== mvk, Mevalonate kinase, Myxococcus xanthus ==

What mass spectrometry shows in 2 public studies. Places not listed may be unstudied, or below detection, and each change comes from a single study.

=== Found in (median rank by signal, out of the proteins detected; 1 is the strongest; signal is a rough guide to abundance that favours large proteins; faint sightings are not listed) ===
cultured cells	rank 3000 of 4300 (1 study)

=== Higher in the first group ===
ddiA deletion vs wild type, in exponentially growing suspension cultures of Myxococcus xanthus DK1622 in CTT medium: 1.8x (n=4)
ddiA deletion vs wild type, both treated with mitomycin C for 5 h, in exponentially growing suspension cultures of Myxococcus xanthus DK1622 in CTT medium: 1.8x (n=4)